Rosmarinic acid 3'-O-glucoside

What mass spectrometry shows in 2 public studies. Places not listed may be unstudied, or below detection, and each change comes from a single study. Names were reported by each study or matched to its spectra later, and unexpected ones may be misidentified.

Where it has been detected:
- fruit (Eriobotrya japonica): 1 study
- fruit (Prunus armeniaca): 1 study

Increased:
- 8 days vs 0 days of storage, water control [fruit of apricot cultivar Chuanzhihong stored at 25 °C]: 2.4-fold (n=3)